# Clostridioides difficile CD630_19700 (Enzyme, cyclase family)

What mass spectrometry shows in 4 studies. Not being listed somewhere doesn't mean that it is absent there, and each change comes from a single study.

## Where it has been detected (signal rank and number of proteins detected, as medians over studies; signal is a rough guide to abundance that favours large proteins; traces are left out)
  cultured cells — rank 240 of 1600 (3 studies, 230 to 330)
  cultured cells (Clostridioides difficile with Agathobacter rectalis) — rank 280 of 1700 (1 study)

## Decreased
  spores vs vegetative cells — spores of Clostridioides difficile 630 vs vegetative cells of Clostridioides difficile 630 grown in culture — 4.1× (n=3)